C1QA Complement C1q subcomponent subunit A, Homo sapiens [P02745]

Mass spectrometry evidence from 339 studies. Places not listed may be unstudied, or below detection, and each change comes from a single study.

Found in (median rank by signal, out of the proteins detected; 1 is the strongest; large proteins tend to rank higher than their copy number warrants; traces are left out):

aortic valve  #46 of 3800 (1 study)
thrombus  #100 of 2300 (1 study)
infected red blood cells (Plasmodium falciparum with Homo sapiens)  #110 of 1900 (1 study)
surgical drain fluid  #130 of 1700 (1 study)
drain fluid  #140 of 1500 (1 study)
carotid atherosclerotic plaque  #260 of 4400 (1 study)
blood  #120 of 950 (1 study)
articular cartilage  #260 of 3800 (2 studies, 180 to 330)
femoral artery  #260 of 3600 (1 study)
synovial fluid  #94 of 400 (2 studies, 93 to 94)
blood plasma (Homo sapiens with Severe acute respiratory syndrome coronavirus 2)  #93 of 290 (1 study)
bronchoalveolar lavage fluid (Homo sapiens with Severe acute respiratory syndrome coronavirus 2)  #150 of 720 (1 study)
blood serum  #100 of 340 (31 studies, middle half 83 to 130)
follicular fluid  #180 of 980 (1 study)
blood plasma  #120 of 350 (64 studies, middle half 94 to 140)
carotid artery  #240 of 1300 (2 studies, 170 to 320)
seroma fluid  #100 of 210 (1 study)
cerebrospinal fluid  #210 of 720 (27 studies, middle half 160 to 240)
mural thrombus  #340 of 1700 (1 study)
thoracic aorta  #720 of 6800 (1 study)
cartilage  #220 of 620 (1 study)
sonicate fluid  #380 of 1900 (2 studies, 170 to 590)
bronchoalveolar lavage fluid  #420 of 1800 (5 studies, 260 to 980)
wound fluid  #270 of 750 (1 study)
bile  #450 of 2000 (2 studies, 260 to 650)
vertebral bone  #200 of 360 (1 study)
infrarenal aorta  #530 of 2300 (1 study)
umbilical artery  #240 of 500 (1 study)
macrophages  #710 of 3600 (2 studies, 520 to 910)
dermal interstitial fluid  #430 of 1300 (1 study)
intervertebral disc (Homo sapiens with Mycobacterium tuberculosis)  #460 of 1400 (1 study)
rectal cancer  #780 of 4000 (1 study)
bile duct  #860 of 4600 (1 study)
abdominal aorta  #320 of 600 (1 study)
aqueous humor  #350 of 700 (5 studies, 250 to 480)
vitreous humor  #350 of 650 (2 studies, 310 to 380)
pancreatic tumor  #1200 of 7600 (3 studies, 1100 to 2300)
gingival crevicular fluid  #420 of 880 (1 study)
pancreatic stroma  #1000 of 5300 (1 study)
mitral valve  #660 of 1900 (2 studies, 450 to 860)
colon goblet cells  #1300 of 6800 (1 study)
exocrine pancreas parenchyma  #1200 of 5900 (1 study)
intervertebral disc  #600 of 1400 (1 study)
outer annulus fibrosus  #640 of 1500 (1 study)
coronary artery  #490 of 880 (1 study)
lung  #1300 of 5800 (5 studies, 1100 to 3700)
microglia  #1500 of 7200 (1 study)
melanoma  #1400 of 6100 (2 studies, 480 to 2300)
myocardium  #1400 of 6000 (1 study)
fibroblastic foci  #1000 of 2700 (1 study)
head and neck squamous cell carcinoma tumor  #1900 of 9200 (1 study)
heart  #1300 of 4300 (2 studies, 1000 to 1700)
anterior lens capsule  #1500 of 5500 (1 study)
metastatic pancreatic ductal adenocarcinoma tumor  #1700 of 7000 (1 study)
thyroid gland  #1300 of 4100 (2 studies, 1200 to 1500)
iPSC-derived macrophages  #1800 of 7200 (2 studies, 1600 to 1900)
tonsil  #970 of 2200 (1 study)
mammary gland  #640 of 950 (1 study)
urinary bladder  #1400 of 4600 (1 study)
tear fluid  #1100 of 2700 (4 studies, 820 to 1900)
liver metastasis  #1900 of 7000 (1 study)
high-grade glioma  #1500 of 4600 (1 study)
craniopharyngioma  #1600 of 5300 (1 study)
breast  #1500 of 4200 (4 studies, 1000 to 3000)
nasal secretions  #840 of 1400 (1 study)
amniotic fluid  #960 of 1800 (1 study)
subcutaneous adipose tissue  #1400 of 3900 (3 studies, 930 to 2000)
adrenal gland  #1800 of 6300 (3 studies, 1100 to 3600)
lymph node  #1100 of 2000 (1 study)
colon  #1100 of 1900 (3 studies, 390 to 1700)
colorectal tumor  #1900 of 6100 (3 studies, 1200 to 2600)
epithelium overlying fibroblastic foci  #1200 of 2500 (1 study)
iPSC-derived microglia  #2000 of 6500 (3 studies, 1700 to 2100)
colon submucosa/wall  #1400 of 3000 (1 study)
liver  #1800 of 4900 (13 studies, middle half 1500 to 2100)
lung tumor  #2100 of 6600 (3 studies, 1300 to 2300)
lymph node perfusate  #1000 of 1500 (1 study)
temporal artery  #1700 of 4200 (1 study)
anus  #1400 of 2600 (1 study)
middle temporal gyrus  #1500 of 3200 (1 study)
skin  #1600 of 3400 (6 studies, 540 to 2200)
meninges  #1500 of 2800 (2 studies, 1100 to 1800)
visceral adipose tissue  #1400 of 2400 (2 studies, 1200 to 1500)
ovarian tumor  #2400 of 7300 (3 studies, 940 to 2400)
pleura  #2100 of 5500 (1 study)
frontal cortex  #2100 of 5300 (2 studies, 1900 to 2400)
ovarian carcinoma  #1900 of 4400 (1 study)
right atrial appendage  #1900 of 3900 (1 study)
sensorimotor cortex  #1700 of 3200 (1 study)
colon mucosa  #1800 of 3600 (2 studies, 1600 to 2000)
temporal lobe  #1900 of 3800 (1 study)
ECRF24 cells  #1800 of 3300 (1 study)
oral squamous cell carcinoma  #2200 of 4600 (1 study)
occipital artery  #2100 of 4200 (1 study)
spleen  #1900 of 3200 (1 study)
monocyte-derived macrophages  #2500 of 5700 (3 studies, 1500 to 2800)
interventricular septum  #2600 of 5400 (1 study)
skull  #2300 of 4200 (2 studies, 1800 to 2700)
transplanted colon organoids  #2400 of 4700 (1 study)
substantia nigra  #2600 of 5000 (2 studies, 1900 to 3300)
jejunal mucosa  #3000 of 6400 (1 study)
stratum corneum  #2300 of 3500 (1 study)
left atrium  #2800 of 5300 (1 study)
Merkel cell carcinoma xenograft tumor (Homo sapiens with Mus musculus)  #4200 of 11000 (1 study)
glomeruli  #2500 of 3800 (2 studies, 1000 to 4000)
temporal cortex  #3100 of 5300 (1 study)
endometrium  #2700 of 4000 (1 study)
hippocampus  #3000 of 4800 (1 study)
brain  #3600 of 5700 (2 studies, 2800 to 4400)
right atrium  #3600 of 5300 (1 study)
left ventricle  #4100 of 6700 (2 studies, 3700 to 4500)
Huh7 cells  #4300 of 7200 (1 study)
naive T cells  #3700 of 5400 (1 study)
kidney tubulointerstitium  #4500 of 6800 (1 study)

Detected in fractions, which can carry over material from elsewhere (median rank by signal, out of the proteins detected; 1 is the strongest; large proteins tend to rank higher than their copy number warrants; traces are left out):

blood plasma, extracellular vesicles  #41 of 740 (11 studies, middle half 25 to 120)
blood serum, extracellular vesicles (Homo sapiens with Mycobacterium tuberculosis)  #34 of 390 (1 study)
ascites, extracellular vesicles  #75 of 1500 (1 study)
cerebrospinal fluid, extracellular vesicles  #78 of 1300 (1 study)
blood plasma, bead-enriched proteins  #36 of 240 (1 study)
blood serum, extracellular vesicles  #60 of 580 (2 studies, 40 to 79)
blood serum, pH 11 detergent phase fraction  #33 of 160 (1 study)
blood plasma, depleted of abundant proteins  #71 of 640 (25 studies, middle half 54 to 120)
ascites, soluble fraction  #58 of 380 (1 study)
blood serum, pH 7 detergent phase fraction  #47 of 170 (1 study)
spinal microtissues, culture medium  #110 of 830 (1 study)
articular cartilage explants, culture medium  #85 of 460 (1 study)
blood serum, depleted of abundant proteins  #110 of 600 (10 studies, middle half 79 to 150)
ascites, depleted of abundant proteins  #100 of 420 (1 study)
blood plasma, perchloric acid-soluble fraction  #130 of 660 (1 study)
pericardial fluid, depleted of abundant proteins  #100 of 380 (1 study)
blood plasma, depleted of abundant proteins (Homo sapiens with Salmonella enterica)  #100 of 350 (1 study)
atherosclerotic plaque, culture medium  #120 of 470 (1 study)
cerebrospinal fluid, depleted of abundant proteins  #210 of 1500 (2 studies, 130 to 280)
HUVEC, extracellular matrix deposit  #300 of 1700 (1 study)
aorta, heparin cation exchange peak  #360 of 1900 (1 study)
aorta, whole extract  #400 of 2000 (1 study)
lung, insoluble fraction  #350 of 1400 (1 study)
amniotic fluid, extracellular vesicles  #610 of 4100 (2 studies, 240 to 990)
breast adipose tissue, extracellular vesicles  #520 of 2300 (1 study)
aorta, anion exchange late peak  #480 of 1700 (1 study)
angular gyrus, sarkosyl-insoluble fraction  #1300 of 7500 (1 study)
cerebral cortex, microvessels  #1200 of 6100 (1 study)
HUVEC, culture medium  #930 of 3100 (1 study)
engineered vascular tissue, ECM-enriched extract (guanidine)  #1900 of 7800 (1 study)

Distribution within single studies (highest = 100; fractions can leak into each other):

skull 100, pelvis 46, vertebra 39
white adipose tissue 100, stromal vascular fraction 77

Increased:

dilated cardiomyopathy vs healthy controls, in blood plasma of adult humans depleted of 14 abundant proteins: 1.6x (n=25)
severe vs mild COVID-19, in extracellular vesicles isolated from human blood plasma: 2x (n=8)
orthochromatic stage vs polychromatophilic stage, in FACS-sorted erythroid cells from in vitro differentiation of human CD34+ hematopoietic stem and progenitor cells: 4.1x (n=4)
severe alcohol-related hepatitis vs healthy liver, in RIPA-soluble protein fraction of human liver tissue: 3.2x (n=11)
alcohol-related cirrhosis vs healthy liver, in RIPA-soluble protein fraction of human liver tissue: 2.5x (n=11)
metformin vs no metformin, both with IFN-gamma, in human monocyte-derived macrophages: 2.1x (n=8)
extracellular ORF8 (48 h) vs mock, in human monocyte-derived M1 macrophages (M-CSF differentiated, then LPS and IFN-γ for 2 days): 1.6x (n=3)
pancreatic ductal adenocarcinoma vs normal, in formalin-fixed paraffin-embedded pancreas tissue from people: quantified only in ductal adenocarcinoma (n=9)
2 days after wounding vs 1 day after wounding, in full-thickness skin biopsies from leg wounds of healthy older adults: 1.3x (n=14)
7 days after wounding vs 1 day after wounding, in full-thickness skin biopsies from leg wounds of healthy older adults: 1.5x (n=14)
stage T2-T3 grade 3 vs stage Ta grade 1 tumours, in urothelial bladder cancer tissue from patients: 10x (n=6)
reconditioning with whole blood vs decellularized, in tissue-engineered human veins: 2.3x (n=15)
osteoblastic vs osteolytic prostate cancer bone metastasis, in decalcified lumbar vertebral cancellous bone from human cadavers: 2.1x (n=14)

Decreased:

third trimester vs first trimester, unassisted conception, in blood plasma of women with a live birth after infertility: 2.3x (n=4)
triple-negative breast tumor vs matched adjacent non-tumor tissue, in surgically resected breast tissue from patients with triple-negative breast cancer: 1.7x (n=9)
complicated lesion vs atheromatous plaque, in human carotid artery tissue: quantified only in Atheroma (n=5)
development group (neonates and infants) vs children and adults, in brain microvessels isolated from post-mortem human cortex: 3.4x (n=10)
neoplastic parenchyma vs histologically healthy acinar parenchyma, in microdissected parenchymal regions of pancreas from pancreatic ductal adenocarcinoma patients: 3.1x (n=9)
hepatocellular carcinoma tumor vs adjacent non-tumor tissue, in liver tissue from patients with hepatocellular carcinoma: 1.5x (n=124)

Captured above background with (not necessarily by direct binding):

streptolysin O pull-down vs GFP pull-down, in pooled human plasma affinity-enriched on Strep-Tactin resin with a tagged bait: 75x (n=3, technical repeats)
streptolysin O pull-down vs C5a peptidase pull-down, in pooled human plasma affinity-enriched on Strep-Tactin resin with a tagged bait: 3.3x (n=3, technical repeats)
streptolysin O pull-down vs GFP pull-down, 50% plasma, in pooled human plasma affinity-enriched on Strep-Tactin resin with a tagged bait: quantified only in SLO 50% (n=3, technical repeats)
streptolysin O pull-down vs GFP pull-down, undiluted plasma, in pooled human plasma affinity-enriched on Strep-Tactin resin with a tagged bait: quantified only in SLO 100% (n=3, technical repeats)
streptolysin O pull-down vs GFP alone, plasma diluted to 50%, in Strep-Tactin pull-downs from pooled human blood plasma: 6.4x (n=3, technical repeats)

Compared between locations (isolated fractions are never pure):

anion exchange early peak vs protein extract, in guanidine-HCl extracts of thoracic aortic aneurysm tissue from patients: 2.5x lower (n=3)
EV-rich SEC fraction vs bulk protein SEC fraction, in Homo sapiens ascites: 2.6x lower (n=12)
extracellular vesicles vs neat plasma, in Homo sapiens blood plasma: 2.2x higher (n=2, technical repeats)
extracellular vesicles vs input CSF, in Homo sapiens cerebrospinal fluid: 19x higher (n=2, technical repeats)
cerebrospinal fluid vs blood plasma, medulloblastoma patients, in Homo sapiens extracellular vesicles: 3.3x lower (n=3)
fibroblastic foci vs IPF alveoli, in laser-capture microdissected formalin-fixed lung tissue from humans: 2.1x higher (n=12)
left atrium vs left ventricle, in human heart tissue biopsies from patients undergoing mitral valve surgery: 3.7x higher (n=3)
skull vs pelvis, in Homo sapiens: 1.9x higher (n=15)
skull vs vertebra, in Homo sapiens: 2.4x higher (n=15)
subacromial bursa vs supraspinatus tendon, in Homo sapiens: 3.9x lower (n=7)
synovial fluid vs blood plasma, in Homo sapiens: 1.9x lower (n=9)

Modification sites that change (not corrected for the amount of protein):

S76 phosphorylation (P02745): DYRK1A(WT)-SFB overexpression vs parental, in human RPE-1 retinal pigment epithelial cells: 1.8x higher (n=4)
S76 phosphorylation (P02745): kinase-dead DYRK1A(K188R)-SFB vs wild-type DYRK1A-SFB overexpression, in human RPE-1 retinal pigment epithelial cells: 1.6x lower (n=4)